== tig (Trigger factor), Escherichia coli [P0A850] ==

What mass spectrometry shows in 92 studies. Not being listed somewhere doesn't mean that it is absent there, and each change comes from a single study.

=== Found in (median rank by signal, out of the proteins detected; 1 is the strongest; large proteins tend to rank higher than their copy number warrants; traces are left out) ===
  cultured cells (Escherichia coli with Escherichia virus T7) — rank 8 of 2700 (1 study)
  adhered cells — rank 12 of 1000 (1 study)
  cultured cells (Escherichia coli with Eggerthella lenta) — rank 14 of 1300 (1 study)
  cultured cells (Escherichia coli with Piromyces finnis) — rank 21 of 1600 (1 study)
  cultured cells — rank 34 of 1600 (72 studies, middle half 19 to 54)
  biofilm — rank 40 of 2100 (2 studies, 25 to 55)
  cultured cells (Escherichia coli with Escherichia phage hildybeyeler) — rank 99 of 2400 (1 study)
  SNU-C5 cells (Homo sapiens with Escherichia coli) — rank 1900 of 9100 (1 study)

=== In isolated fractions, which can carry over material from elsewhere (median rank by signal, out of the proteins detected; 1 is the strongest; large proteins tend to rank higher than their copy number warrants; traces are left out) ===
  cultured cells, OOPS interphase — rank 8 of 1100 (1 study)
  cultured cells, Tris-soluble fraction — rank 8 of 830 (1 study)
  colony biofilm, outer membrane and extracellular matrix — rank 9 of 610 (1 study)
  cultured cells, 20S particles — rank 15 of 1100 (1 study)
  culture medium (Escherichia phage lambda with Escherichia coli) — rank 28 of 1500 (1 study)
  cultured cells, membrane vesicles, gradient fraction 11 — rank 48 of 1900 (1 study)
  cultured cells, 30S ribosomal particles — rank 36 of 1000 (1 study)
  cultured cells, membrane vesicles, gradient fraction 8 — rank 60 of 2000 (1 study)
  cultured cells, membrane vesicles — rank 56 of 1500 (1 study)
  cultured cells, Tris/Triton X-100-soluble fraction — rank 42 of 820 (1 study)
  cultured cells, membrane vesicles, gradient fraction 10 — rank 52 of 1100 (1 study)
  cultured cells, protein aggregates — rank 75 of 2400 (1 study)
  cultured cells, soluble fraction — rank 83 of 2100 (1 study)
  cultured cells, insoluble fraction — rank 70 of 1500 (4 studies, 44 to 100)
  cultured cells, biomineralized gold nanoparticles — rank 29 of 230 (1 study)
  cultured cells, 40S particles — rank 62 of 1000 (1 study)
  cultured cells, membrane vesicles, gradient fraction 7 — rank 91 of 2000 (1 study)
  cultured cells, inclusion bodies — rank 75 of 1100 (1 study)
  cultured cells, membranes — rank 110 of 2000 (1 study)
  cultured cells, ribosomes — rank 56 of 460 (2 studies, 32 to 79)
  cultured cells, 50S ribosomal particles — rank 79 of 860 (1 study)
  cultured cells, extracellular vesicles — rank 74 of 750 (1 study)
  cultured cells, membrane vesicles, gradient fraction 6 — rank 120 of 2000 (1 study)
  cultured cells, soluble high molecular weight fraction — rank 120 of 1800 (1 study)
  cultured cells, membrane vesicles, gradient fraction 5 — rank 170 of 2000 (1 study)
  cultured cells, membrane vesicles, gradient fraction 3 — rank 170 of 1600 (1 study)
  cultured cells, membrane vesicles, gradient fraction 4 — rank 180 of 2000 (1 study)
  cultured cells, Tris/SDS-soluble fraction — rank 160 of 650 (1 study)
  cultured cells, 50S ribosomal subunits — rank 160 of 560 (1 study)
  cultured cells, cell surface — rank 210 of 700 (1 study)

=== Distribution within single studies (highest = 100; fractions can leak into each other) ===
  fractions of cultured cells: membrane vesicles 100, membrane vesicles, gradient fraction 8 99, membrane vesicles, gradient fraction 11 94, membrane vesicles, gradient fraction 10 87, down to membrane vesicles, gradient fraction 4 56
  fractions of cultured cells: Tris-soluble fraction 100, Tris/Triton X-100-soluble fraction 79, Tris/SDS-soluble fraction 14

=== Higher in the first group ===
  periplasmic hGH production (Hbp signal peptide) vs empty vector — Escherichia coli W3110 Δrha cells carrying a rhamnose-inducible expression vector, grown in LB — 1.7× (n=3)
  90 min outgrowth vs stationary phase (0 min) — Escherichia coli K-12 cells growing in LB — 2.9× (n=2)
  corramycin (0.125x MIC) vs DMSO — Escherichia coli ATCC 25922 cells grown in LB to early stationary phase — 1.6× (n=4)
  glucose plus casamino acids vs glucose only, strain LY177 — Escherichia coli cells grown in M9 minimal medium — 1.6× (n=3)
  EPEC-0 infection (2 h) vs uninfected — human SNU-C5 colorectal cancer cells — 9.4× (n=2)
  EPEC-1 infection (2 h) vs uninfected — human SNU-C5 colorectal cancer cells — 46× (n=2)
  EPEC-2 infection (2 h) vs uninfected — human SNU-C5 colorectal cancer cells — 37× (n=2)
  EPEC-1 TirAA infection (2 h) vs uninfected — human SNU-C5 colorectal cancer cells — 53× (n=2)

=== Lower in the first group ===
  early stationary phase vs exponential phase — Escherichia coli K-12 DH5α cells grown in M9LB medium — 1.3× (n=3)

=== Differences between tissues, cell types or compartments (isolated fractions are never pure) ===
  Tris/SDS-soluble fraction vs Tris-soluble fraction — Escherichia coli K-12 MG1655 cells grown in LB to early stationary phase — 6.3× lower (n=3)
  outer membrane vesicles vs parent whole bacteria — Escherichia coli cultured cells — 1.9× higher (n=3)